# PF3D7_1463500, Fam-a protein in Plasmodium falciparum

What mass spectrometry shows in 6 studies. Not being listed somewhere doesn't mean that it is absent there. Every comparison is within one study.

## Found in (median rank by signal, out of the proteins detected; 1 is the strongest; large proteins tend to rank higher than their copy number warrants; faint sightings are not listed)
- stage V gametocytes — no. 230 of 2300 (1 study)
- cultured cells — no. 1500 of 3800 (2 studies, 670 to 2300)
- asexual blood stage (Plasmodium falciparum with Homo sapiens) — no. 2300 of 5900 (1 study)
- cultured cells (Plasmodium falciparum with Homo sapiens) — no. 1600 of 2600 (1 study)
- gametocytes — no. 2700 of 4300 (1 study)

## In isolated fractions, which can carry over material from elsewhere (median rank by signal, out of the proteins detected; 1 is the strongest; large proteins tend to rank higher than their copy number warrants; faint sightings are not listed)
- gametocytes, 25-35% sucrose fraction — no. 370 of 1600 (1 study)
- gametocytes, 35-45% sucrose fraction — no. 500 of 1700 (1 study)